**NERD Zinc finger CCCH domain-containing protein 19, Arabidopsis thaliana**

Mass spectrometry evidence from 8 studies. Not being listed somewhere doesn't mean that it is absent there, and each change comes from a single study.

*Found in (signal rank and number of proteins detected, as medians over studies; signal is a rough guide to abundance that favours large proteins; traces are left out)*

  whole plant; no. 3400 of 10000 (1 study)
  seed; no. 3800 of 7800 (1 study)

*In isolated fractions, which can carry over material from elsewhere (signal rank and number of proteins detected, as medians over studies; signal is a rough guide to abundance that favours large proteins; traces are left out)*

  seed, polysomes; no. 1900 of 6400 (1 study)

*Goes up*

  Arabidopsis thaliana suspension cell cultures; phosphate vs phosphate-starved: 1.5x (n=4)

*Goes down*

  Arabidopsis thaliana plants; nitrogen starvation vs control with nitrogen, in atg5 knockout: quantified only in atg5 control (n=4)

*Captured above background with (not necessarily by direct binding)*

  anti-GFP pull-downs from nuclei-enriched extracts of leaves of transgenic Arabidopsis thaliana plants; TRB1-GFP pull-down vs EDS1-GFP background control: 3.2x (n=3)
  anti-GFP pull-downs from nuclei-enriched extracts of leaves of transgenic Arabidopsis thaliana plants; TRB3-GFP pull-down vs EDS1-GFP background control: 3.7x (n=3)
  streptavidin pull-downs from 10-day-old Arabidopsis thaliana seedlings; ACINUS-TurboID vs TurboID-YFP control: 4.4x (n=3)
  streptavidin pull-downs from 10-day-old Arabidopsis thaliana seedlings; ACINUSΔRSB-TurboID vs TurboID-YFP control: 3.9x (n=3)
  streptavidin pull-downs from 10-day-old Arabidopsis thaliana seedlings; PININ-TurboID vs TurboID-YFP control: 4.5x (n=3)
  GFP-trap pull-downs from nuclei of Arabidopsis thaliana shoot tissue; AP1 pull-down vs YFP alone: 5.3x (n=3)
  GFP-trap pull-downs from nuclei of Arabidopsis thaliana shoot tissue; CHR4 pull-down vs YFP alone: 8.4x (n=3)

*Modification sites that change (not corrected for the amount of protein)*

  S771 phosphorylation (Q9SIV5): Arabidopsis thaliana suspension cell cultures; phosphate vs phosphate-starved: quantified only in starved (n=4)